# Cupin type-1 domain-containing protein (CFC21_051222) in Triticum aestivum

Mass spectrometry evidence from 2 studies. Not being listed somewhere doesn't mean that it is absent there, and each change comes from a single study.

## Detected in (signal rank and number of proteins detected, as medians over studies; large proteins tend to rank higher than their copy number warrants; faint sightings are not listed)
* sourdough (microbial community with Triticum aestivum)  no. 280 of 2500 (1 study)
* wheat flour  no. 300 of 1900 (1 study)
* sourdough bread (microbial community with Triticum aestivum)  no. 340 of 1800 (1 study)
* yeast bread (Triticum aestivum with Saccharomyces cerevisiae)  no. 670 of 1400 (1 study)

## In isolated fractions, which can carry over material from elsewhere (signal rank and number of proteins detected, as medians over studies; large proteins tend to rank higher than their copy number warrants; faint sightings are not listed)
* grain, chloroform-methanol extract  no. 37 of 140 (1 study)